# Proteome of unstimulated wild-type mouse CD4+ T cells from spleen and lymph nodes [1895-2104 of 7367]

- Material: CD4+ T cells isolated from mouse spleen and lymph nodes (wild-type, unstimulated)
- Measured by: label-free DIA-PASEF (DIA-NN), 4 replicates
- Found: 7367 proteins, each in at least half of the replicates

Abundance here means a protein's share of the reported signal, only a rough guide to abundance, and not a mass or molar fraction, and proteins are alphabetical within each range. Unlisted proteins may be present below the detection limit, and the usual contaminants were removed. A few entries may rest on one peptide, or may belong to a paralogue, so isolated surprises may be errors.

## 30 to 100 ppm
Abl interactor 1 (Abi1) [Q8CBW3]; BRCA1-A complex subunit Abraxas 1 (Abraxas1) [Q8BPZ8]; Complex I assembly factor ACAD9, mitochondrial (Acad9) [Q8JZN5]; Cytosolic acyl coenzyme A thioester hydrolase (Acot7) [Q91V12]; Peroxisomal acyl-coenzyme A oxidase 3 (Acox3) [Q9EPL9]; Medium-chain acyl-CoA ligase ACSF2, mitochondrial (Acsf2) [Q8VCW8]; Long-chain-fatty-acid--CoA ligase 5 (Acsl5) [Q8JZR0]; Acetyl-coenzyme A synthetase 2-like, mitochondrial (Acss1) [Q99NB1]; Aflatoxin B1 aldehyde reductase member 2 (Akr7a2) [Q8CG76]; Aldehyde dehydrogenase family 16 member A1 (Aldh16a1) [Q571I9]; AMP deaminase 2 (Ampd2) [Q9DBT5]; AP-1 complex subunit gamma-like 2 (Ap1g2) [O88512]; RNA helicase aquarius (Aqr) [Q8CFQ3]; Rho guanine nucleotide exchange factor 18 (Arhgef18) [Q6P9R4]; ADP-ribosylation factor-like protein 8B (Arl8b) [Q9CQW2]; Atlastin-3 (Atl3) [Q91YH5]; V-type proton ATPase subunit C 1 (Atp6v1c1) [Q9Z1G3]; Transcriptional regulator ATRX (Atrx) [Q61687]; B-cell receptor-associated protein 29 (Bcap29) [Q61334]; BRCA2 and CDKN1A-interacting protein (Bccip) [Q9CWI3]; BMS1 homolog, ribosome assembly protein (Yeast) (Bms1) [Q6PGF5]; Transcription factor BTF3 homolog 4 (Btf3l4) [Q9CQH7]; Coiled-coil and C2 domain-containing protein 1B (Cc2d1b) [Q8BRN9]; Platelet glycoprotein 4 (Cd36) [Q08857]; Histone H3-like centromeric protein A (Cenpa) [O35216]; Cochlin (Coch) [Q62507]; Coatomer subunit gamma-2 (Copg2) [Q9QXK3]; COP9 signalosome complex subunit 2 (Cops2) [P61202]; Cytochrome c oxidase subunit 7C, mitochondrial (Cox7c) [P17665].
RNA polymerase II subunit A C-terminal domain phosphatase (Ctdp1) [Q7TSG2]; CTD small phosphatase-like protein 2 (Ctdspl2) [Q8BG15]; Cullin-4B (Cul4b) [A2A432]; Small ribosomal subunit protein mS29 (Dap3) [Q9ER88]; DDB1- and CUL4-associated factor 8 (Dcaf8) [Q8N7N5]; DCN1-like protein 4 (Dcun1d4) [Q8CCA0]; Probable ATP-dependent RNA helicase DDX52 (Ddx52) [Q8K301]; Dihydrofolate reductase (Dhfr) [P00375]; Distal membrane-arm assembly complex protein 1 (Dmac1) [Q9CQ00]; Dedicator of cytokinesis protein 10 (Dock10) [Q8BZN6]; Dolichol-phosphate mannosyltransferase subunit 1 (Dpm1) [O70152]; Cytoplasmic dynein 1 intermediate chain 2 (Dync1i2) [O88487]; Enhancer of mRNA-decapping protein 3 (Edc3) [Q8K2D3]; Translation initiation factor eIF2B subunit delta (Eif2b4) [Q61749]; Eukaryotic initiation factor 4A-II (Eif4a2) [P10630]; Beta-enolase (Eno3) [P21550]; Endoplasmic reticulum-Golgi intermediate compartment protein 1 (Ergic1) [Q9DC16]; Endoplasmic reticulum resident protein 44 (Erp44) [Q9D1Q6]; Eukaryotic peptide chain release factor subunit 1 (Etf1) [Q8BWY3]; FAS-associated factor 1 (Faf1) [P54731]; Protein FAM162A (Fam162a) [Q9D6U8]; Protein flightless-1 homolog (Flii) [Q9JJ28]; pre-rRNA 2'-O-ribose RNA methyltransferase FTSJ3 (Ftsj3) [Q9DBE9]; GA-binding protein alpha chain (Gabpa) [Q00422]; GA-binding protein subunit beta-1 (Gabpb1) [Q00420]; Cyclin-G-associated kinase (Gak) [Q99KY4]; Guanylate-binding protein 6 (Gbp6) [A0A0G2JDV3]; GTPase IMAP family member 3 (Gimap3) [Q99MI6]; GTPase IMAP family member 5 (Gimap5) [Q8BWF2].
GEM-interacting protein (Gmip) [Q6PGG2]; GMP reductase 2 (Gmpr2) [Q99L27]; Guanine nucleotide-binding protein-like 3 (Gnl3) [Q8CI11]; Golgi-associated PDZ and coiled-coil motif-containing protein (Gopc) [Q8BH60]; Golgi reassembly-stacking protein 2 (Gorasp2) [Q99JX3]; G-patch domain and KOW motifs-containing protein (Gpkow) [Q56A08]; Glutathione S-transferase A4 (Gsta4) [P24472]; Vigilin (Hdlbp) [Q8VDJ3]; 3-hydroxyisobutyrate dehydrogenase, mitochondrial (Hibadh) [Q99L13]; Heme oxygenase 1 (Hmox1) [P14901]; Histone PARylation factor 1 (Hpf1) [Q8CFE2]; Very-long-chain 3-oxoacyl-CoA reductase (Hsd17b12) [O70503]; Heat shock 70 kDa protein 4L (Hspa4l) [P48722]; Isocitrate dehydrogenase [NADP] cytoplasmic (Idh1) [O88844]; Antiviral innate immune response effector IFIT1 (Ifit1) [Q64282]; Immunoglobulin-binding protein 1 (Igbp1) [Q61249]; Type II inositol 1,4,5-trisphosphate 5-phosphatase (Inpp5b) [Q8K337]; Integrator complex subunit 13 (IntS13) [Q8QZV7]; Importin-5 (Ipo5) [Q8BKC5]; Iron-sulfur cluster assembly enzyme ISCU (Iscu) [Q9D7P6]; Integrin alpha-IIb (Itga2b) [Q9QUM0]; Integrin beta-1 (Itgb1) [P09055]; Inosine triphosphate pyrophosphatase (Itpa) [Q9D892]; E3 ubiquitin-protein ligase Jade-2 (Jade2) [Q6ZQF7]; Tyrosine-protein kinase JAK1 (Jak1) [P52332]; Alpha-ketoglutarate dehydrogenase component 4 (Kgd4) [Q9CQX8]; Kinesin light chain 2 (Klc2) [O88448]; Lymphoid enhancer-binding factor 1 (Lef1) [P27782]; DNA ligase 3 (Lig3) [P97386].
Leucine-rich repeat-containing protein 7 (Lrrc7) [Q80TE7]; U6 snRNA-associated Sm-like protein LSm3 (Lsm3) [P62311]; Mitotic spindle assembly checkpoint protein MAD1 (Mad1l1) [Q9WTX8]; Dolichyl-diphosphooligosaccharide--protein glycosyltransferase subunit MAGT1 (Magt1) [Q9CQY5]; Mesencephalic astrocyte-derived neurotrophic factor (Manf) [Q9CXI5]; Dual specificity mitogen-activated protein kinase kinase 2 (Map2k2) [Q63932]; Methionine adenosyltransferase 2 subunit beta (Mat2b) [Q99LB6]; Mitochondrial antiviral-signaling protein (Mavs) [Q8VCF0]; Membrane-bound acylglycerophosphatidylinositol O-acyltransferase MBOAT7 (Mboat7) [Q8CHK3]; Menin (Men1) [O88559]; Mortality factor 4-like protein 1 (Morf4l1) [P60762]; Myelin peripheral protein (Mpz) [A0A5F8MPM4]; Large ribosomal subunit protein mL39 (Mrpl39) [Q9JKF7]; DNA mismatch repair protein Msh2 (Msh2) [P43247]; Myosin-2 (Myh2) [G3UW82]; Unconventional myosin-XVIIIa (Myo18a) [Q9JMH9]; Myozenin-1 (Myoz1) [Q9JK37]; NEDD8-activating enzyme E1 regulatory subunit (Nae1) [Q8VBW6]; Gamma-soluble NSF attachment protein (Napg) [Q9CWZ7]; Nuclear cap-binding protein subunit 1 (Ncbp1) [Q3UYV9]; Nicastrin (Ncstn) [P57716]; Protein NDRG3 (Ndrg3) [Q9QYF9]; Complex I-9kD (Ndufv3) [Q3U422]; Serine/threonine-protein kinase Nek7 (Nek7) [Q9ES74]; Negative elongation factor A (Nelfa) [Q8BG30]; Cysteine desulfurase (Nfs1) [Q9Z1J3]; Nipped-B-like protein (Nipbl) [Q6KCD5]; Nucleoside diphosphate kinase 3 (Nme3) [Q9WV85]; Nuclear protein localization protein 4 homolog (Nploc4) [P60670].
Cytosolic Fe-S cluster assembly factor NUBP1 (Nubp1) [Q9R060]; U8 snoRNA-decapping enzyme (Nudt16) [Q6P3D0]; Tudor-interacting repair regulator protein (Nudt16l1) [Q8VHN8]; Nuclear pore complex protein Nup133 (Nup133) [Q8R0G9]; Nucleoporin p58/p45 (Nup58) [Q8R332]; OTU domain-containing protein 4 (Otud4) [B2RRE7]; p21-activated protein kinase-interacting protein 1 (Pak1ip1) [Q9DCE5]; PAX3- and PAX7-binding protein 1 (Paxbp1) [P58501]; Pterin-4-alpha-carbinolamine dehydratase 2 (Pcbd2) [Q9CZL5]; Propionyl-CoA carboxylase alpha chain, mitochondrial (Pcca) [Q91ZA3]; PDZ and LIM domain protein 4 (Pdlim4) [P70271]; PDZ and LIM domain protein 5 (Pdlim5) [Q8CI51]; Astrocytic phosphoprotein PEA-15 (Pea15) [Q62048]; Phosphoacetylglucosamine mutase (Pgm3) [Q9CYR6]; PITH domain-containing protein 1 (Pithd1) [Q8BWR2]; Phospholipase A and acyltransferase 3 (Plaat3) [Q8R3U1]; Mitochondrial-processing peptidase subunit alpha (Pmpca) [Q9DC61]; Polyribonucleotide nucleotidyltransferase 1, mitochondrial (Pnpt1) [Q8K1R3]; DNA polymerase beta (Polb) [Q8K409]; Nuclear envelope pore membrane protein POM 121 (Pom121) [Q8K3Z9]; Amidophosphoribosyltransferase (Ppat) [Q8CIH9]; Protein phosphatase 1H (Ppm1h) [Q3UYC0]; Nuclear inhibitor of protein phosphatase 1 (Ppp1r8) [Q8R3G1]; Protein kinase C beta type (Prkcb) [P68404]; Serine/threonine-protein kinase D2 (Prkd2) [Q8BZ03]; Pre-mRNA-splicing factor 38A (Prpf38a) [Q4FK66]; 26S proteasome non-ATPase regulatory subunit 9 (Psmd9) [Q9CR00]; Prostaglandin G/H synthase 1 (Ptgs1) [P22437]; Protein-tyrosine kinase 2-beta (Ptk2b) [Q9QVP9].
Pumilio homolog 3 (Pum3) [Q8BKS9]; Splicing factor C9orf78 homolog (Q3TQI7); Ras association domain-containing protein 5 (Rassf5) [Q5EBH1]; Reticulocalbin-2 (Rcn2) [Q8BP92]; Replication factor C subunit 3 (Rfc3) [Q8R323]; 2-iminobutanoate/2-iminopropanoate deaminase (Rida) [P52760]; E3 ubiquitin-protein ligase RING2 (Rnf2) [Q9CQJ4]; Ribosome production factor 2 homolog (Rpf2) [Q9JJ80]; Large ribosomal subunit protein eL29 (Rpl29) [P47915]; Ribosome biogenesis regulatory protein homolog (Rrs1) [Q9CYH6]; Serum amyloid A-3 protein (Saa3) [P04918]; SAP30-binding protein (Sap30bp) [Q02614]; Store-operated calcium entry-associated regulatory factor (Saraf) [Q8R3Q0]; Succinate dehydrogenase cytochrome b560 subunit, mitochondrial (Sdhc) [Q9CZB0]; Protein transport protein Sec31A (Sec31a) [Q3UPL0]; Sentrin-specific protease 7 (Senp7) [Q8BUH8]; Selenide, water dikinase 1 (Sephs1) [Q8BH69]; Septin-2 (Septin2) [P42208]; Probable helicase senataxin (Setx) [A2AKX3]; Splicing factor 3B subunit 4 (Sf3b4) [Q8QZY9]; Small glutamine-rich tetratricopeptide repeat-containing protein alpha (Sgta) [Q8BJU0]; Proton-coupled zinc antiporter SLC30A9, mitochondrial (Slc30a9) [Q5IRJ6]; Large neutral amino acids transporter small subunit 1 (Slc7a5) [Q9Z127]; Stromal membrane-associated protein 1 (Smap1) [Q91VZ6]; SWI/SNF-related matrix-associated actin-dependent regulator of chromatin subfamily A member 2 (Smarca2) [Q6DIC0]; SWI/SNF-related matrix-associated actin-dependent regulator of chromatin subfamily B member 1 (Smarcb1) [Q9Z0H3]; SWI/SNF complex subunit SMARCC1 (Smarcc1) [P97496]; Sphingomyelin phosphodiesterase 4 (Smpd4) [Q6ZPR5]; Sorting nexin-3 (Snx3) [O70492].
Sarcalumenin (Srl) [Q7TQ48]; Signal recognition particle 9 kDa protein (Srp9) [P49962]; Dolichyl-diphosphooligosaccharide--protein glycosyltransferase subunit STT3B (Stt3b) [Q3TDQ1]; Syntaxin-8 (Stx8) [O88983]; Supervillin (Svil) [Q8K4L3]; Synergin gamma (Synrg) [Q5SV85]; Transcription initiation factor TFIID subunit 12 (Taf12) [Q8VE65]; Tubulin-folding cofactor B (Tbcb) [Q9D1E6]; Transducin beta-like protein 3 (Tbl3) [Q8C4J7]; Testis-expressed protein 264 homolog (Tex264) [E9Q137]; Transforming growth factor-beta-induced protein ig-h3 (Tgfbi) [P82198]; Protein THEMIS (Themis) [Q8BGW0]; THO complex subunit 2 (Thoc2) [B1AZI6]; THO complex subunit 5 homolog (Thoc5) [Q8BKT7]; Transmembrane 9 superfamily member 3 (Tm9sf3) [Q9ET30]; Transmembrane protein 19 (Tmem19) [Q91W52]; Target of EGR1 protein 1 (Toe1) [Q9D2E2]; tRNA (guanine(37)-N(1))-methyltransferase (Trmt5) [Q9D0C4]; Tubulin beta-1 chain (Tubb1) [A2AQ07]; Ubiquitin-conjugating enzyme E2 variant 1 (Ube2v1) [Q9CZY3]; Ubiquitin-like protein 4A (Ubl4a) [P21126]; UBX domain-containing protein 7 (Ubxn7) [Q6P5G6]; Protein unc-13 homolog D (Unc13d) [B2RUP2]; Protein unc-45 homolog A (Unc45a) [Q99KD5]; Usherin (Ush2A) [Q2QI47]; Ubiquitin carboxyl-terminal hydrolase 9Y (Usp9y) [F8VPU6]; Vitamin K epoxide reductase complex subunit 1 (Vkorc1) [Q9CRC0]; Vacuolar protein sorting-associated protein 16 homolog (Vps16) [Q920Q4]; Serine/threonine-protein kinase VRK2 (Vrk2) [Q8BN21].
von Willebrand factor A domain-containing protein 5A (Vwa5a) [Q99KC8]; Wings apart-like protein homolog (Wapl) [Q65Z40]; WD repeat-containing protein 37 (Wdr37) [Q8CBE3]; WD repeat-containing protein 76 (Wdr76) [A6PWY4]; Pre-mRNA-splicing regulator WTAP (Wtap) [Q9ER69]; YLP motif-containing protein 1 (Ylpm1) [Q9R0I7]; Zinc finger CCCH domain-containing protein 13 (Zc3h13) [E9Q784].